== Danio rerio arsb (Arylsulfatase B) [A0A8M9PII1] ==

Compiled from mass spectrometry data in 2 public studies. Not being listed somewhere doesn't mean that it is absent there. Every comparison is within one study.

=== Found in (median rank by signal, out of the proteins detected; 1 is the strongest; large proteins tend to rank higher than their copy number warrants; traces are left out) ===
  PAC2 cells [rank 3000 of 6400 (1 study)]
  larval trunk [rank 4600 of 6800 (1 study)]

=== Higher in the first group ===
  day 28 (late stationary phase) vs day 4 (early exponential phase) [zebrafish PAC2 embryonic cell line cultured cells]: 1.8× (n=3)
  day 18 (early stationary phase) vs day 7 (mid-exponential phase) [zebrafish PAC2 embryonic cell line cultured cells]: 1.6× (n=3)